== PF3D7_1464900 (ATP-dependent zinc metalloprotease FTSH, putative), Plasmodium falciparum ==

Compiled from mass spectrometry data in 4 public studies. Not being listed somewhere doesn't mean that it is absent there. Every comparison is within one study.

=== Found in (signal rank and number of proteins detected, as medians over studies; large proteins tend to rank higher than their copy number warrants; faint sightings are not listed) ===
- gametocytes: rank 610 of 4300 (1 study)
- cultured cells (Plasmodium falciparum with Homo sapiens): rank 850 of 2500 (1 study)
- cultured cells: rank 1300 of 3800 (2 studies, 890 to 1600)
- asexual blood stage (Plasmodium falciparum with Homo sapiens): rank 1700 of 5900 (1 study)